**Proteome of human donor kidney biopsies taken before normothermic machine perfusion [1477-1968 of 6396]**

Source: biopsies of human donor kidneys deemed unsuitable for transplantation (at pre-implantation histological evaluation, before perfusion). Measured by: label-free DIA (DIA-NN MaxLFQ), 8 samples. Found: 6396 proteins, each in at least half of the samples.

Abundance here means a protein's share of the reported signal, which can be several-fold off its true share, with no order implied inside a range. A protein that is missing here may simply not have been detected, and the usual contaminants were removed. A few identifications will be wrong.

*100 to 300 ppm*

- AASDHPPT
- AASS
- ABCB1
- ABCF1
- ACAD10
- ACAD9
- ACBD5
- ADHFE1
- ADPRS
- ADSS1
- ADSS2
- AFDN
- AGFG1
- AGK
- AHSA1
- ALDH16A1
- ALDH1A2
- ALG1
- ALG5
- API5
- AQP1
- ARGLU1
- ARHGAP17
- ARHGEF12
- ARHGEF7
- ARL1
- ATAD1
- ATP1B3
- ATP2B1
- ATP6V0D2
- BAIAP2
- BASP1
- BCKDHB
- BSG
- C7
- CAD
- CAPS
- CARS1
- CARS2
- CASK
- CCAR2
- CCDC6
- CCDC93
- CCS
- CDH1
- CDHR2
- CFHR3
- CHMP2A
- CHMP6
- CHP1
- CLCN7
- CLEC18A
- CLTRN
- CMAS
- CNN1
- CNPY2
- COASY
- COPS4
- CORO1B
- COX7A2L
- CPNE1
- CPSF7
- CRKL
- CSDE1
- CSNK2A1
- CTSA
- CTSD
- CUTA
- CYFIP2
- DCAF11
- DCAKD
- DDT
- DDX19A
- DES
- DMXL1
- DNM1L
- DPM1
- DPYSL3
- DYNC1I2
- EEA1
- EEF1E1
- EFHD1
- EHD2
- EIF4E
- EIF4G2
- EMC6
- EMD
- ENG
- ERBIN
- ERO1A
- ESYT2
- EWSR1
- EXOC3
- FAM98B
- FASN
- FBLN1
- FDXR
- FHIT
- FHL1
- FHL3
- FLII
- FOLR2
- FOXRED1
- FRAS1
- FREM2
- FTH1
- G3BP1
- GAA
- GALE
- GALNT11
- GAPVD1
- GARS1
- GBA1
- GCLC
- GCN1
- GDAP1
- GFPT1
- GGACT
- GGCX
- GLB1
- GLO1
- GMDS
- GMPS
- GPX1
- GRPEL1
- GSPT1
- GSTM2
- HACD3
- HARS2
- HBA1
- HINT1
- HINT3
- HIP1
- HK1
- HLA-DPB1
- HMGB2
- HNRNPDL
- HNRNPF
- HPCAL1
- HSP90AB3P
- HTRA2
- IFT140
- IGKV4-1
- IMPA1
- IPO5
- ITGB3
- KANK2
- KAT8
- LAMA4
- LARS2
- LIMS1
- LMAN2L
- LMCD1
- LPCAT3
- LPIN2
- LRG1
- MACF1
- MAGED2
- MCAT
- ME2
- METAP2
- MGP
- MIPEP
- MMAA
- MMRN2
- MPDU1
- MRPL1
- MRPL22
- MRPL39
- MRPS27
- MTTP
- MYO7B
- NADK2
- NAGA
- NAP1L4
- NAPRT
- NCKAP1
- NDUFAB1
- NEDD4L
- NIF3L1
- NOP58
- NPHS2
- NQO1
- NQO2
- NT5C2
- OAT
- OLFML3
- OSGEP
- OXSR1
- PABPC4
- PAK2
- PARP1
- PARP4
- PBXIP1
- PDE12
- PDGFRB
- PDLIM7
- PDZD11
- PEA15
- PFDN1
- PITPNA
- PLEKHA7
- PLPBP
- PLVAP
- PMM2
- PPL
- PPP1CB
- PPP3CA
- PPP4C
- PREP
- PRKAA1
- PRPF40A
- PRPSAP2
- PSMB9
- PSMD2
- PSMD3
- PSMD8
- PTBP1
- PTBP3
- PTPN1
- PTPN23
- PTPRK
- RAB21
- RAB22A
- RAB3GAP1
- RAB3GAP2
- RABL3
- RAI14
- RALB
- RCN1
- RDH13
- RELA
- RETN
- RHOT1
- RHOT2
- RNF213
- RPA3
- RPL18A
- RPL24
- RPL30
- RPL32
- RPS3A
- RRAGA
- RRAS2
- RTKN
- RUFY1
- SAFB
- SCRN2
- SEC23B
- SEC23IP
- SEH1L
- SELENOO
- SEPHS2
- SEPTIN10
- SEPTIN7
- SHTN1
- SIGIRR
- SKIC2
- SLC22A13
- SLC25A22
- SLC35E1
- SMAD3
- SMIM1
- SNAP29
- SNF8
- SNRNP200
- SNRPD3
- SNU13
- SNX30
- SNX6
- SOD3
- SPAG9
- SPP1
- SPTBN2
- SRP14
- SRSF10
- STARD10
- STOM
- STRAP
- SWAP70
- TACO1
- TAPBP
- TARDBP
- TBC1D17
- TFAM
- THBS1
- THEM6
- THNSL1
- TJP2
- TM9SF1
- TM9SF3
- TMEM63A
- TNKS1BP1
- TNS2
- TPD52
- TRMT10C
- TSFM
- TTLL12
- TUBB3
- TUBB6
- U2AF1L5
- U2AF2
- UACA
- UBA6
- UBE2Z
- UBTF
- UNC5CL
- UQCRFS1P1
- UROD
- UTRN
- VBP1
- VWF
- WASF2
- XPO7
- YBX1
- YWHAG
- ZC3HAV1

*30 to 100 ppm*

- ABCA8
- ABCB8
- ACOT11
- ACSL3
- ACTL6A
- AEBP1
- AGL
- AKR7L
- ALDOC
- ALG2
- AMBP
- ANK2
- ANO6
- APP
- ARHGAP27
- ARVCF
- ATP6V0A4
- ATP6V1D
- ATPAF2
- BCL2L13
- CAPRIN1
- CARM1
- CD99L2
- CDC5L
- CDH2
- CFD
- CFI
- CHD4
- CLNS1A
- CLPX
- COMMD5
- COQ6
- CORO1A
- CUL5
- CUTC
- CYRIB
- DARS2
- DCPS
- DCTN4
- DKC1
- DNAJC13
- DOCK9
- DPP7
- DRG2
- DTD1
- EARS2
- EIF2S2
- EIF3L
- EIF5
- EMC4
- ENPP1
- EPPK1
- ERMP1
- FAM114A2
- FBLIM1
- FIBP
- FMO3
- FRK
- FUNDC2
- FXR2
- GALK2
- GBP1
- GLRX3
- GLYCTK
- GOLGA2
- GOLGB1
- GPS1
- GYG1
- HEATR5B
- HGS
- HRAS
- HSPB6
- IBA57
- IGF2R
- IGFBP7
- IKBIP
- ITGA5
- LCLAT1
- LIN7C
- LNPEP
- LSM12
- MAP1B
- MAP2K1
- MAPRE1
- MGAT1
- MOV10
- MRPL27
- MRPS5
- MSRA
- MTDH
- NBAS
- NDUFA7
- NDUFA8
- NFIC
- NOP56
- NPLOC4
- NT5E
- NUDT16
- OGT
- PAFAH2
- PDPK1
- PHPT1
- PIP4K2A
- PIP4K2C
- PKD2
- PLEKHA6
- PML
- PPM1G
- PRPF31
- PSMD12
- PSMD13
- PTCD3
- PYCR3
- RAB24
- RABGAP1
- RABL6
- RAP1A
- RBBP4
- RBKS
- RBM47
- RETSAT
- RNASE6
- RPAP3
- RPL17
- RRAGC
- SAFB2
- SART3
- SCAMP3
- SERPINA5
- SERPIND1
- SKIC3
- SLC13A3
- SLC1A5
- SLC23A1
- SLC27A1
- SLC2A2
- SLC30A9
- SLC5A1
- SLC67A1
- SMARCA5
- SMC1A
- SMCHD1
- SNAP23
- SNX12
- SNX27
- SON
- SPCS2
- SRP72
- SULT1C2
- SUPV3L1
- SURF4
- SYNPO
- THY1
- TIMM9
- TIMMDC1
- TMED2
- TPP2
- TPR
- TSNAX
- TTC1
- TUBG1
- UBXN1
- UFC1
- UFSP2
- VAMP8
- VARS2
- VAV2
- VCAN
- VTI1A
- WDR18
- WDR47
- XPNPEP2
- XRN2
- ZMPSTE24
- ZYX